## EMIHUDRAFT_435400 (acetyl-CoA C-acyltransferase), Emiliania huxleyi [R1ENS0]

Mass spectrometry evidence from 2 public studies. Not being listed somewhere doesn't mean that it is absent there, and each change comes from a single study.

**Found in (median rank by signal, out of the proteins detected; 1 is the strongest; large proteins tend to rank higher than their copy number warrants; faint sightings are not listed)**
  cultured cells [rank 720 of 2300 (2 studies, 650 to 800)]

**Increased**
  100 nM HHQ vs DMSO control [Emiliania huxleyi cultures]: 1.8× (n=4)
  100 ng/ml HHQ vs DMSO vehicle control [axenic Emiliania huxleyi CCMP2090 cultures]: 2.1× (n=4)